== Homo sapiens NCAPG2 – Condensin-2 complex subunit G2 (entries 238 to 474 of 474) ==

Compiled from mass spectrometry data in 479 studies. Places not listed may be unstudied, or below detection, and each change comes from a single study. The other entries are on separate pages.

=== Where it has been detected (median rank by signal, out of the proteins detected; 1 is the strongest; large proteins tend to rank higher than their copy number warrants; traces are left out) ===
  A549 cells (Homo sapiens with Influenza A virus): #4400 of 8600 (3 studies, 2900 to 6000)
  A549-ACE2 cells: #3600 of 5700 (2 studies, 2900 to 4400)
  bone marrow plasma cells: #3700 of 5900 (1 study)
  medulloblastoma: #4200 of 7700 (2 studies, 4200 to 4300)
  HMy2.C1R cells: #4200 of 7700 (1 study)
  SKM-1 cells: #3800 of 6000 (1 study)
  NIH:OVCAR-3 cells: #3400 of 4900 (1 study)
  MFM223 and MDA-MB-231 cells: #4100 of 6900 (1 study)
  HFFF-TERT fibroblasts: #4100 of 6900 (2 studies, 4000 to 4100)
  PC-3 cells: #4300 of 7600 (3 studies, 3300 to 5200)
  BJ-5ta cells: #3900 of 6400 (1 study)
  pelvis: #3600 of 5400 (1 study)
  A549-hACE2 cells (Homo sapiens with Severe acute respiratory syndrome coronavirus 2): #4100 of 6700 (1 study)
  A549 cells: #4200 of 7200 (14 studies, middle half 3700 to 4700)
  BT-474 cells: #3900 of 6100 (3 studies, 2100 to 4500)
  SD-1 cells: #3800 of 5700 (1 study)
  head and neck squamous cell carcinoma tumor: #4800 of 9200 (1 study)
  EGI-1 cells: #3800 of 5800 (1 study)
  UT-7 cells: #3900 of 5900 (1 study)
  pluripotent stem cells: #3800 of 5600 (1 study)
  HEL92.1.7 cells: #3900 of 5800 (1 study)
  KM12SM cells: #4200 of 6700 (1 study)
  MV4-11 cells: #4200 of 6700 (5 studies, 3000 to 4900)
  SW620 cells: #4200 of 6800 (3 studies, 3600 to 4300)
  OECM-1 cells: #4200 of 6700 (1 study)
  A549-hACE2 cells: #4200 of 6700 (1 study)
  LS1034 cells: #4600 of 7900 (1 study)
  iPSC-derived cardiomyocytes: #4100 of 6200 (3 studies, 3500 to 4700)
  H460 cells: #4300 of 6500 (1 study)
  KM12C cells: #4300 of 6800 (1 study)
  mesenchymal stem cells: #4200 of 6300 (1 study)
  trophectoderm-like cells: #4900 of 8600 (1 study)
  OPM-2 cells: #4900 of 8100 (1 study)
  iPSC-derived cardiac cells: #4500 of 6800 (1 study)
  N/TERT-1 keratinocytes: #4600 of 6900 (1 study)
  SKOV3-IP1 cells: #4400 of 6300 (1 study)
  MEG-01 cells: #4800 of 7400 (1 study)
  renal proximal tubular epithelial cells (Homo sapiens with BK polyomavirus): #4900 of 7500 (1 study)
  leukemic stem/progenitor cells: #5100 of 7800 (1 study)
  LP-1 cells: #5300 of 8100 (1 study)
  renal proximal tubular epithelial cells: #5100 of 7500 (1 study)
  mobilized peripheral blood CD34+ cells: #5400 of 8300 (1 study)
  urothelial cells (Homo sapiens with BK polyomavirus): #5200 of 7500 (1 study)
  cholangiocytes: #5200 of 7500 (1 study)
  urothelial cells: #5200 of 7500 (1 study)
  lentoid bodies: #6000 of 8700 (1 study)

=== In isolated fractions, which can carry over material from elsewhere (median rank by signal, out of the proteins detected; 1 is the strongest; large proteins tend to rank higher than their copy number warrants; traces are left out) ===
  lung scaffold, decellularized extracellular matrix: #91 of 480 (1 study)
  HEK293 cells, polysome fractions 9-10: #360 of 2900 (1 study)
  T47D cells, mitochondria: #460 of 2100 (1 study)
  HEK293F cells, sucrose cushion pellet: #530 of 2000 (1 study)
  Huh7 cells, nucleus: #780 of 4200 (1 study)
  fibroblasts, nucleus (Homo sapiens with Murine respirovirus): #1100 of 6600 (1 study)
  fibroblasts, nucleus: #1100 of 6600 (1 study)
  HEK293F cells, nucleus: #1300 of 5100 (1 study)

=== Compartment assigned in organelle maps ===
  nucleus: U2OS cells, NCI-H2009 cells, Flp-In 293 cells, CFBE41o- cells
  nucleosol: HCC827 cells, NCI-H322 cells

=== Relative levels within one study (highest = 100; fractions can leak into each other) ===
  embryonic stem cells 100, embryoid bodies 77, foreskin fibroblasts 54
  KOPN-8 cells cell surface 100, BEL-1 cells cell surface 88, SEM cells cell surface 83, REH cells cell surface 63, down to BV-173 cells cell surface 31
  THP-1 cells 100, RS4;11 cells 66, ML-2 cells 66, OCI-AML3 cells 61, down to SET-2 cells 14
  SU.86.86 cells 100, COR-L24 cells 91, KYSE-270 cells 48, TT cells 35
  PNT2 cells membranes 100, SK-BR-3 cells membranes 44
  induced pluripotent stem cells 100, HUVEC 7
  Jurkat cells 100, HEK293T cells 85, CAL-33 cells 60, SK-N-AS cells 46
  HEK293T cells 100, RPE1 cells 70, HCT116 cells 61, U2OS cells 51
  BLM cells 100, SK-MEL-2 cells 80, Jurkat cells 78, SK-MEL-147 cells 77, down to MCF7 cells 48
  Panc 10.05 cells 100, HPAC cells 71, AsPC-1 cells 40, PANC-1 cells 38, down to MIA PaCa-2 cells 19
  GIN8 cells 100, GIN31 cells 97, GIN28 cells 42
  fractions of HEK293T cells: whole 100, microsomes 73, SEC61b-positive ER membrane vesicles 51

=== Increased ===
  22Rv1 prostate cancer cells vs benign RWPE-1 cells, both in MEM — human 22Rv1 prostate cancer cells vs human RWPE-1 benign prostate epithelial cells — 2.5-fold (n=3)
  MDM2 knockout vs non-targeting control, both infected with SARS-CoV-2 — human A549 lung adenocarcinoma cells expressing ACE2 and H2B-mRFP, infected with SARS-CoV-2 — 1.5-fold (n=4)
  EBV infection (4 days) vs uninfected — primary B cells isolated from human peripheral blood and cultured — 5.3-fold (n=3)
  EBV infection (7 days) vs uninfected — primary B cells isolated from human peripheral blood and cultured — 4.8-fold (n=3)
  EBV infection (14 days) vs uninfected — primary B cells isolated from human peripheral blood and cultured — 4.1-fold (n=3)
  EBV infection (28 days) vs uninfected — primary B cells isolated from human peripheral blood and cultured — 3.2-fold (n=3)
  NAA35 knockout vs wild type — human HAP1 cells — 3.4-fold (n=4)
  heat shock vs control — crude chromatin fraction of human HEK293 cells — 1.8-fold (n=3)
  heat shock followed by recovery vs control — crude chromatin fraction of human HEK293 cells — 1.6-fold (n=3)
  Httex1 72Q-GFP vs GFP alone — urea-soluble insoluble fraction of human HEK293 cells transfected with huntingtin exon 1 constructs — 3.9-fold (n=3)
  AAV5 triple transfection (72 h) vs mock transfection — human FreeStyle 293-F (HEK293) suspension cells — 1.6-fold (n=3)
  MG132 vs untreated, in wild type — mitochondria isolated from human HEK293 cells — 1.9-fold (n=3)
  SDHA knockout vs control — human HEK293 cells — 1.6-fold (n=3)
  MG132 vs DMSO in cysteine-free medium — human HEK293T cells — 2-fold (n=4)
  MLN4924 vs DMSO in cysteine-free medium — human HEK293T cells — 2.1-fold (n=4)
  HCMV infection (72 h) vs mock, in wild-type cells — human HFF-1 foreskin fibroblasts — 2.5-fold (n=4)
  HCMV infection (72 h) vs mock, in ZAP knockout cells — human HFF-1 foreskin fibroblasts — quantified only in KO HCMV 72h (n=4)
  10 h (G2) vs 0 h after release from palbociclib arrest — human hTERT-RPE-1 cells synchronised with palbociclib — 1.6-fold (n=2)
  15 h (M/early G1) vs 0 h after release from palbociclib arrest — human hTERT-RPE-1 cells synchronised with palbociclib — 1.9-fold (n=2)
  iPSC 201B7 vs parental dermal fibroblasts — human induced pluripotent stem cells 201B7 vs human dermal fibroblasts HDF1388 in culture — quantified only in iPSC (n=3)
  PUM2 siRNA vs non-targeting siRNA — human KGN granulosa tumor cells — 1.9-fold (n=3)
  MALAT1 knockdown vs negative control — human LM3 hepatocellular carcinoma cells — 3.2-fold (n=3)
  squamous cell carcinoma vs adenocarcinoma — early-stage non-small cell lung cancer tumours — 1.4-fold (n=32)
  large cell carcinoma vs adenocarcinoma — early-stage non-small cell lung cancer tumours — 1.6-fold (n=22)
  large cell neuroendocrine carcinoma vs adenocarcinoma — early-stage non-small cell lung cancer tumours — 2.3-fold (n=10)
  actinomycin D (18 h) vs untreated — human MDA-MB-231 breast cancer cells — 1.7-fold (n=5)
  CX-5461 (18 h) vs untreated — human MDA-MB-231 breast cancer cells — 1.6-fold (n=5)
  wheldone (1 µM, 24 h) vs DMSO — human OV231 ovarian cancer cells — 2.2-fold (n=3)
  PC3 prostate cancer cells vs benign RWPE-1 cells, both in MEM — human PC3 prostate cancer cells vs human RWPE-1 benign prostate epithelial cells — 1.8-fold (n=3)
  STAU1 knockdown vs control — human RD embryonal rhabdomyosarcoma cells — 1.8-fold (n=3)
  48 h after enzymatic dissociation vs undissociated monolayer — human induced pluripotent stem cell-derived retinal pigment epithelium monolayers — 1.4-fold (n=3)
  Semliki Forest virus infection vs mock — human THP-1 cells — 2.1-fold (n=4)
  MVA infection (12 h) vs mock-infected (12 h) — PMA-differentiated human THP-1 macrophages — 1.4-fold (n=2)
  MVA infection with cytosine arabinoside (12 h) vs mock-infected (12 h) — PMA-differentiated human THP-1 macrophages — 1.3-fold (n=2)
  10 µM ALGERNON (72 h) vs untreated — human U251 glioblastoma cells — 2-fold (n=3)
  CPSF6 knockdown vs non-silencing control, both at 32 °C — human U-2 OS osteosarcoma cells — 1.8-fold (n=4)
  32 °C vs 37 °C in CPSF6 knockdown cells — human U-2 OS osteosarcoma cells — 1.6-fold (n=4)

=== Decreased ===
  6 Gy irradiation (48 h) vs untreated, in PBRM1 knockout cells — human 1BR3-hTERT immortalized fibroblasts — 4-fold (n=2)
  vemurafenib (24 h) vs untreated — human A375 melanoma cells — 2.7-fold (n=3)
  riboflavin-deficient vs 1 µM riboflavin medium, 144 h — human A375 melanoma cells — 1.6-fold (n=5)
  gefitinib (48 h) vs untreated, both with control siRNA — human A431 epidermoid carcinoma cells — 1.5-fold (n=3)
  dexamethasone (1 µM, 48 h) vs untreated — human A549 lung adenocarcinoma cells — 2.6-fold (n=4)
  doxycycline-induced EWSR1-FLI1 knockdown vs untreated — human A673 Ewing sarcoma cells with doxycycline-inducible EWSR1-FLI1 shRNA — 1.7-fold (n=3)
  LPS (24 h) vs untreated — differentiated polarized monolayers of human ARPE-19 cells — 1.5-fold (n=3)
  20 µM E2 vs untreated — human BT474 breast cancer cells — 2.2-fold (n=4)
  RS-35d (20 µM, 24 h) vs DMSO vehicle — human BxPC-3 pancreatic ductal adenocarcinoma cells — 2.5-fold (n=3)
  tazemetostat vs DMSO, wild-type HIV-1 infection — human CD4+ T cells infected in vitro with wild-type HIV-1 — 1.8-fold (n=6)
  17-AAG vs DMSO, in wild-type cells — human cultured cell line — 1.7-fold (n=3)
  STM METTL3 inhibitor vs DMSO — cultured human cells — 1.3-fold (n=4)
  embryoid body differentiation vs undifferentiated stem cells — embryoid bodies differentiated from human H9 embryonic stem cells vs human H9 embryonic stem cells — 1.3-fold (n=3)
  embryoid body differentiation vs undifferentiated stem cells — embryoid bodies differentiated from human HS980 embryonic stem cells vs human HS980 embryonic stem cells — 1.5-fold (n=3)
  doxycycline-induced EWSR1-FLI1 knockdown vs untreated — human EW-22 Ewing sarcoma cells with doxycycline-inducible EWSR1-FLI1 shRNA — 1.8-fold (n=3)
  5 µM FRB44 vs untreated — patient-derived GNS166 glioma stem cells cultured as adherent neural stem cell cultures — 1.8-fold (n=4)
  5 µM FRB56 vs untreated — patient-derived GNS166 glioma stem cells cultured as adherent neural stem cell cultures — 1.9-fold (n=4)
  gefitinib-resistant HCC827/GR vs parental HCC827 — human HCC827 lung adenocarcinoma cells — 3.5-fold (n=3)
  sodium butyrate plus IL-5 (5 days) vs undifferentiated — human HL-60 clone 15 cells — 2.3-fold (n=4)
  narciclasine (24 h) vs DMSO — human HMC3 microglial cells — 2.3-fold (n=3)
  Torin2 (24 h) vs DMSO — human HMC3 microglial cells — 1.7-fold (n=3)
  miR-940 overexpression vs control pre-miR transfection — human HT-1080 fibrosarcoma cells — quantified only in control miR (n=4)
  PHD2 and GSTP1 double knockout vs control — human HT29 colorectal cancer cells — 1.7-fold (n=3)
  Zika virus infection vs mock, in empty-vector control cells — human Huh7.5 hepatoma cells transduced with lentivirus — 3.8-fold (n=4)
  replicative senescent vs proliferative — NP-40-insoluble fraction of human IMR90 lung fibroblasts — 3.1-fold (n=4)
  replicative senescent vs proliferative, both ATP-supplemented — NP-40-insoluble fraction of human IMR90 lung fibroblasts — 3.2-fold (n=4)
  replicative senescent vs proliferative — NP-40-soluble fraction of human IMR90 lung fibroblasts — 3.2-fold (n=4)
  replicative senescent vs proliferative, both ATP-supplemented — NP-40-soluble fraction of human IMR90 lung fibroblasts — quantified only in Proliferative ATP (n=4)
  replicative senescent vs proliferative — total lysate of human IMR90 lung fibroblasts — 2.9-fold (n=4)
  Inflachromene (5 days) vs untreated — proliferative early-passage human IMR90 lung fibroblasts — quantified only in untreated (n=3)
  DMAG-17 (3 days) vs untreated — proliferative early-passage human IMR90 lung fibroblasts — 3.8-fold (n=3)
  serum starvation (0.01% FBS, 1 day) vs complete medium — proliferative early-passage human IMR90 lung fibroblasts — 8.4-fold (n=3)
  hydrogen peroxide (2 h, lysed 24 h later) vs untreated — proliferative early-passage human IMR90 lung fibroblasts — 2.3-fold (n=3)
  replicative senescence vs proliferative cells — human IMR90 lung fibroblasts — 2.2-fold (n=4)
  replicative senescence vs proliferative — human IMR90 lung fibroblasts — 1.6-fold (n=4)
  replicative senescence vs proliferative, both treated with 8 uM Bortezomib for 4 h — human IMR90 lung fibroblasts — 1.6-fold (n=4)
  induced hepatocytes vs iPSCs, both control — induced hepatocytes differentiated from human iPSCs in culture vs human induced pluripotent stem cells — quantified only in iPSC control (n=5)
  Ngn2-induced neurons (18 days) vs hiPSCs — human hiPSC-derived Ngn2-induced neurons vs human hiPSCs — 4.4-fold (n=2)
  day 4 vs day 0 of neuronal differentiation — H9 human embryonic stem cells differentiating into induced neurons by NGN2 induction — 1.5-fold (n=2)
  day 6 vs day 0 of neuronal differentiation — H9 human embryonic stem cells differentiating into induced neurons by NGN2 induction — 1.4-fold (n=2)
  day 8 vs day 0 of neuronal differentiation — H9 human embryonic stem cells differentiating into induced neurons by NGN2 induction — 1.7-fold (n=2)
  day 10 vs day 0 of neuronal differentiation — H9 human embryonic stem cells differentiating into induced neurons by NGN2 induction — 1.6-fold (n=2)
  day 12 vs day 0 of neuronal differentiation — H9 human embryonic stem cells differentiating into induced neurons by NGN2 induction — 1.7-fold (n=2)
  day 7 of neuronal induction vs undifferentiated iPSCs — human iPSC-derived cells carrying doxycycline-inducible NGN2, cultured feeder-free — 4.9-fold (n=3)
  day 14 of neuronal induction vs undifferentiated iPSCs — human iPSC-derived cells carrying doxycycline-inducible NGN2, cultured feeder-free — 3.3-fold (n=3)
  day 17 of differentiation vs day 0 — human induced pluripotent stem cells differentiated into keratinocytes in culture — 2.8-fold (n=5)
  day 7 of neuronal differentiation vs undifferentiated iPSCs — human KOLF2.1J iPSCs differentiated into neurons in culture — 2.2-fold (n=5)
  day 10 of neuronal differentiation vs undifferentiated iPSCs — human KOLF2.1J iPSCs differentiated into neurons in culture — 2.8-fold (n=5)
  day 14 of neuronal differentiation vs undifferentiated iPSCs — human KOLF2.1J iPSCs differentiated into neurons in culture — 2.5-fold (n=5)
  day 5 vs day 0 of doxycycline-induced NGN3 differentiation — human NGN3-inducible iPSC-derived neurons (NGN3m line) differentiated in culture — quantified only in Day 0 (n=3)
  day 5 vs day 3 of doxycycline-induced NGN3 differentiation — human NGN3-inducible iPSC-derived neurons (NGN3m line) differentiated in culture — quantified only in Day 3 (n=3)
  day 4 of differentiation vs day 0 iPSCs — human Ff-I01 iPSCs differentiated into hepatocyte-like cells in 2D culture — 2-fold (n=2)
  day 7 of differentiation vs day 0 iPSCs — human Ff-I01 iPSCs differentiated into hepatocyte-like cells in 2D culture — 2.5-fold (n=3)
  day 9 of differentiation vs day 0 iPSCs — human Ff-I01 iPSCs differentiated into hepatocyte-like cells in 2D culture — 2.3-fold (n=3)
  day 11 of differentiation vs day 0 iPSCs — human Ff-I01 iPSCs differentiated into hepatocyte-like cells in 2D culture — 3.9-fold (n=3); this study has 3 more such comparisons
  PMA vs untreated, in SNORD98-inactivated cells — human K562 cells with SNORD98 gene inactivated — 1.6-fold (n=4)
  differentiation day 1 (24 h) vs proliferating myoblasts (day -1) — immortalized human KM155C25 skeletal muscle satellite cells — 1.6-fold (n=3)
  differentiation day 2 (48 h) vs proliferating myoblasts (day -1) — immortalized human KM155C25 skeletal muscle satellite cells — 2-fold (n=3)
  differentiation day 3 (72 h) vs proliferating myoblasts (day -1) — immortalized human KM155C25 skeletal muscle satellite cells — 2-fold (n=3)
  differentiation day 4 (96 h) vs proliferating myoblasts (day -1) — immortalized human KM155C25 skeletal muscle satellite cells — 1.9-fold (n=3)
  10 nM R1881 vs ethanol vehicle — human LNCaP cells grown in charcoal-stripped serum medium — 6.3-fold (n=3)
  compound T (48 h) vs DMSO — human LNCaP cells — 2.1-fold (n=3)
  day 15 of differentiation vs day 0, wild type — human LUHMES cells differentiated towards neurons in culture — 2-fold (n=3)
  tamoxifen-resistant (TAMR) vs parental, both serum-starved and unstimulated — human MCF7 breast cancer cells — 1.6-fold (n=3)
  long-term estrogen-deprived (LTED) cells in their own estrogen-free medium vs parental cells in normal medium — human MCF7 breast cancer cells — 1.9-fold (n=3)
  long-term estrogen deprivation vs parental regular medium — human MCF7 breast cancer cells — 1.6-fold (n=3)
  CD44 siRNA knockdown vs control — human MDA-MB-231 breast cancer cells — 1.5-fold (n=3)
  palbociclib (7 days) vs DMSO, in serum-containing medium — human MDA-MB-231 breast cancer cells — 2.6-fold (n=2)
  palbociclib (7 days) vs DMSO, serum-free medium for the last 24 h — human MDA-MB-231 breast cancer cells — 2.5-fold (n=3)
  doxycycline-induced CTTN knockdown vs uninduced — Mel-167 circulating melanoma tumor cell line with doxycycline-inducible CTTN shRNA — 2-fold (n=3)
  day 2 vs day 0 of adipogenic induction, no inhibitor — human mesenchymal stem cells during induced adipogenic differentiation — 2.4-fold (n=3)
  JPH203 vs untreated — human MIA PaCa-2 pancreatic cancer cells — 1.6-fold (n=3)
  palbociclib (24 h) vs DMSO — human MM.1S multiple myeloma cells — 1.7-fold (n=2)
  YKL-06-102 (24 h) vs DMSO — human MM.1S multiple myeloma cells — 1.6-fold (n=2)
  E14 (1 µM, 18 h) vs DMSO — human MM.1S multiple myeloma cells — 1.8-fold (n=4)
  100 nM crenolanib vs DMSO control — human MOLM-14 acute myeloid leukemia cells — 1.4-fold (n=3)
  crenolanib plus HPI-1 combination vs DMSO control — human MOLM-14 acute myeloid leukemia cells — 1.5-fold (n=3)
  ALKAL2 with lorlatinib vs ALKAL2 alone, 24 h — human NB1 neuroblastoma cells — 1.5-fold (n=2)
  EZH2 inhibitor vs DMSO — human OCI-Ly18 diffuse large B cell lymphoma cells — 1.5-fold (n=4)
  doxycycline-induced CDS2 knockout vs DMSO vehicle — human OMM2.5 uveal melanoma cells expressing Cas9 with a doxycycline-inducible CDS2 sgRNA — 2.8-fold (n=3)
  RMC-7977 (168 h) vs DMSO — human PANC-1 pancreatic cancer cells — 1.9-fold (n=3)
  day 59 duct-like organoids vs day 13 pancreatic progenitors — pancreatic cells differentiated in vitro from human embryonic stem cell line HUES8 — 1.8-fold (n=3)
  compound T (48 h) vs DMSO — human PC3 cells — 4.2-fold (n=3)
  β-boswellic acid (50 µM, 48 h) vs untreated — human PC-3 prostate cancer cells — 2.2-fold (n=3)
  day 3 vs day 0 of neuronal induction, 2D culture — human ReNcell neural stem cells differentiated into neurons — 3.5-fold (n=2)
  day 8 vs day 0 of neuronal induction, 2D culture — human ReNcell neural stem cells differentiated into neurons — 3.6-fold (n=2)
  day 18 vs day 0 of neuronal induction, 2D culture — human ReNcell neural stem cells differentiated into neurons — 2.9-fold (n=2)
  day 3 vs day 0 of neuronal induction, 3D culture — human ReNcell neural stem cells differentiated into neurons — 1.8-fold (n=2); this study has 2 more such comparisons
  retinoic acid (7 days) vs vehicle — human SH-SY5Y neuroblastoma cells — 2-fold (n=3)
  retinoic acid then retinoic acid plus TPA in 10% FBS for 6 days vs undifferentiated — human SH-SY5Y neuroblastoma cells — 3-fold (n=3)
  differentiation for 10 days vs undifferentiated, wild type — human SH-SY5Y neuroblastoma cells — 11-fold (n=3)
  DOT1L inhibitor plus EZH2 inhibitor vs DMSO — human SU-DHL-6 diffuse large B cell lymphoma cells — 1.6-fold (n=4)
  acidic pH 6.4 vs pH 7.4, both in hypoxia — human SW1222 colorectal cancer cells — 1.7-fold (n=3)
  PMA-differentiated M0 macrophages vs undifferentiated THP-1 monocytes — PMA-differentiated human THP-1 macrophages vs human THP-1 cells — quantified only in THP-1 monocytes (n=3)
  Nutlin-3a (24 h) vs DMSO, in parental cells — human U2OS osteosarcoma cells — 3-fold (n=10)
  Nutlin-3a (24 h) vs DMSO, in RFX7 knock-out cells — human U2OS osteosarcoma cells — 4.6-fold (n=10)
  TBXT-inhibiting DARPin D4 vs control DARPin E3_5, both with non-targeting sgRNA — human UM-Chor1 chordoma cells expressing Cas9 — 1.8-fold (n=3)
  TBXT-inhibiting DARPin D4 vs control DARPin E3_5, both with IGFBP3 knockout — human UM-Chor1 chordoma cells expressing Cas9 — 2.1-fold (n=3)
  TA shRNA knockdown vs no knockdown, both with doxycycline for 9 days — human WaGa Merkel cell carcinoma cells — 13-fold (n=3)
  TA shRNA knockdown vs wild type (10 days) — human WaGa Merkel cell carcinoma cells — 5.6-fold (n=3)

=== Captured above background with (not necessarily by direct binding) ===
  RPAP3 BioID vs EGFP BioID, with FBS — streptavidin pull-downs of BioID-labelled proteins from human Flp-In T-REx 293 cells — 2-fold (n=3)
  SRBD1-HA pull-down vs parental cells without HA tag — anti-HA pull-downs from formaldehyde-crosslinked human HAP1 cells — 2-fold (n=4)
  GFP-MGF360-21R pull-down vs GFP alone — anti-GFP pull-downs from human HEK293 cells infected with ASFV — quantified only in MGF360-21R (n=3)
  anti-CCT3 IP vs mock IgG IP, nuclear fraction — pull-downs from the nuclear fraction of DSP-crosslinked human HEK293-F cells — quantified only in nucleus CCT3 (n=4)
  Strep-tagged ubiquitin pull-down vs empty beads — Strep-Tactin pull-downs from human HEK293T whole cell extract — quantified only in Ub wild type (n=3)
  ZBTB11-GFP pull-down vs GFP alone — anti-GFP chromatin pull-downs from human HEK293T cells with doxycycline-induced GFP-tagged protein — quantified only in ZBTB11-GFP (n=2)
  ZBTB7A-GFP pull-down vs GFP alone — anti-GFP chromatin pull-downs from human HEK293T cells with doxycycline-induced GFP-tagged protein — quantified only in ZBTB7A-GFP (n=2)
  FAM134C homodimer pull-down vs Venus fragments alone — anti-GFP pull-downs from human HEK293T cells transiently expressing split-Venus fragments — quantified only in FAM134C homodimer (n=3)
  FAM134B BiCAP pull-down vs control vector pull-down — anti-GFP BiCAP pull-downs from human HEK293T cells co-expressing V1 and V2 constructs — 2.9-fold (n=3)
  FAM134B BiCAP pull-down vs control vector pull-down, both with Torin 1 — anti-GFP BiCAP pull-downs from human HEK293T cells co-expressing V1 and V2 constructs — 3.3-fold (n=3)
  FLAG-USP19 pull-down vs FLAG-MXRA8 pull-down — anti-FLAG pull-downs from human HEK293T cells — 2.5-fold (n=4)
  MYB ChIP vs IgG ChIP, both DMSO-treated — ChIP pull-downs of crosslinked chromatin from human Jurkat cells — 4.3-fold (n=4)
  MYB ChIP vs IgG ChIP, both dTAG-treated — ChIP pull-downs of crosslinked chromatin from human Jurkat cells — 3.9-fold (n=4)
  Flag-UBL3 pull-down vs Flag empty vector — anti-FLAG pull-downs from human MDA-MB-231 cells — 8.8-fold (n=3)
  Flag-UBL3 pull-down vs Flag-UBL3 C113/114A mutant pull-down — anti-FLAG pull-downs from human MDA-MB-231 cells — 11-fold (n=3)
  GFP-PRICKLE1 pull-down vs GFP alone — anti-GFP pull-downs from human MDA-MB-231 breast cancer cells stably expressing GFP or GFP-PRICKLE1 — quantified only in GFP-PRICKLE1 (n=2)
  TurboID-TRIM52 pull-down vs TurboID-EGFP pull-down, both untreated — streptavidin pull-downs of biotinylated proteins from human RKO cells expressing TurboID-TRIM52 vs streptavidin pull-downs of biotinylated proteins from human RKO cells expressing TurboID-EGFP — 6.5-fold (n=3)
  OP-1 probe (10 µM) vs null probe (20 µM) — biotin-azide Neutravidin pull-downs of photo-crosslinked probe-labelled proteins from human SJSA-1 cells — quantified only in OP-1 probe (n=4)
  SLAP-Flag pull-down vs control pull-down — anti-Flag pull-downs from human SW620 colorectal cancer cells — 3.8-fold (n=3)
  CDK11 pull-down vs rabbit IgG, DMSO-treated cells — pull-downs from nuclear and chromatin lysates of human THP-1 cells — quantified only in CDK11 DMSO (n=3)
  CDK11 pull-down vs rabbit IgG, OTS964-treated cells — pull-downs from nuclear and chromatin lysates of human THP-1 cells — quantified only in CDK11 OTS964 (n=3)
  Cav-1 pull-down vs IgG isotype control pull-down — anti-Cav-1 pull-downs from human XG-21 myeloma cells vs anti-IgG isotype control pull-downs from human XG-21 myeloma cells — quantified only in Cav-1 IP (n=5)

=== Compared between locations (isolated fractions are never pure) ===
  cancer-associated fibroblasts vs cancer cell lines — Homo sapiens — 2-fold lower (n=3)
  fibroblasts vs iPSCs — Homo sapiens — 1.6-fold lower (n=3)
  foreskin fibroblasts vs H9 embryonic stem cells — Homo sapiens — 1.8-fold lower (n=3)
  foreskin fibroblasts vs HS980 embryonic stem cells — Homo sapiens — 1.4-fold lower (n=3)
  immortalized HCMEC/D3 cells vs primary HBMVEC — Homo sapiens — 1.9-fold higher (n=3)
  HCT116 vs HCT15 cells, both with BSA vehicle — Homo sapiens — 1.5-fold lower (n=6)
  nuclear fraction vs cytoplasmic fraction — Homo sapiens HEK293F cells — 4.5-fold higher (n=4)
  microsomes vs cell lysate — human HEK293T cells expressing cleavable epitope-tagged SEC61b — 1.4-fold lower (n=3)
  HUVECs vs iPSCs — Homo sapiens — 14-fold lower (n=3)

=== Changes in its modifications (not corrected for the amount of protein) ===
  T605 phosphorylation (Q86XI2): 30 min anti-IgM stimulation vs unstimulated, both with DMSO solvent — human BL-2 Burkitt lymphoma cells — 1.4-fold lower (n=2)